PRS4 Ribose-phosphate pyrophosphokinase 4 in Arabidopsis thaliana [Q680A5]

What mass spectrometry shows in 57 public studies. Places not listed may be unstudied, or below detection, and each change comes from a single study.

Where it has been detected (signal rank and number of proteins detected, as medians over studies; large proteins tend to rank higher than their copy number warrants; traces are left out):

- cell suspension culture  no. 330 of 4800 (1 study)
- seed  no. 510 of 4600 (2 studies, 450 to 570)
- shoot  no. 1100 of 4400 (5 studies, 520 to 3100)
- cultured cells  no. 980 of 3500 (3 studies, 73 to 1400)
- seedling  no. 1100 of 4000 (19 studies, middle half 880 to 1300)
- root  no. 1500 of 5700 (6 studies, 370 to 3700)
- whole plant  no. 1400 of 4600 (5 studies, 620 to 4300)
- leaf  no. 1100 of 2800 (9 studies, middle half 900 to 1200)
- rosette  no. 1200 of 3100 (4 studies, 440 to 1900)
- leaf epidermis  no. 1400 of 3700 (1 study)
- leaf epidermis (Arabidopsis thaliana with Fusarium graminearum)  no. 1400 of 3600 (1 study)
- dry seed  no. 1400 of 2800 (1 study)
- seedling (Arabidopsis thaliana with Actinacidiphila cocklensis)  no. 1400 of 2400 (1 study)
- seedling (Arabidopsis thaliana with Actinacidiphila bryophytorum)  no. 1500 of 2400 (1 study)
- mature pollen  no. 2100 of 3700 (1 study)

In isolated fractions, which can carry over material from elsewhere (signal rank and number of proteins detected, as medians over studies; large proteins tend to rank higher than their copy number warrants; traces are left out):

- cultured cells, clathrin-coated vesicles  no. 320 of 3400 (1 study)
- hypocotyl, cytosol  no. 830 of 2900 (1 study)
- seed, monosomes  no. 1300 of 6300 (1 study)
- cell suspension culture, soluble fraction  no. 1400 of 6000 (1 study)
- seed, polysomes  no. 1400 of 5300 (1 study)

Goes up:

- Cvi-0 vs Col-0, imbibed seeds, monosomal fraction, in seeds of Arabidopsis thaliana accession Cvi-0 vs seeds of Arabidopsis thaliana accession Col-0: 2.5× (n=3)
- bpg2 mutant with heterozygous uS10c deletion vs wild type, in 3-day-old Arabidopsis thaliana seedlings: 2.1× (n=3)
- lincomycin vs untreated, in gun1-102 mutant, in 6-day-old Arabidopsis thaliana gun1-102 mutant seedlings: 1.5× (n=3)

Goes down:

- ctu2 mutant vs wild type, in roots of 15-day-old Arabidopsis thaliana seedlings: 1.5× (n=6)

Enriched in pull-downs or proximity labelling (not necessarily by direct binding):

- CRWN2-TurboID pull-down vs wild-type control, in streptavidin pull-downs from one-week-old Arabidopsis thaliana seedlings: 2.4× (n=3)
- TurboID-ROP6 pull-down vs TurboID-YFP alone, both mock-treated, in streptavidin pull-downs from 7-day-old Arabidopsis thaliana seedlings expressing TurboID-Venus-ROP6 vs streptavidin pull-downs from 7-day-old Arabidopsis thaliana seedlings expressing TurboID-YFP: 14× (n=3)
- TurboID-ROP6 pull-down vs TurboID-YFP alone, both IAA-treated, in streptavidin pull-downs from 7-day-old Arabidopsis thaliana seedlings expressing TurboID-Venus-ROP6 vs streptavidin pull-downs from 7-day-old Arabidopsis thaliana seedlings expressing TurboID-YFP: 13× (n=3)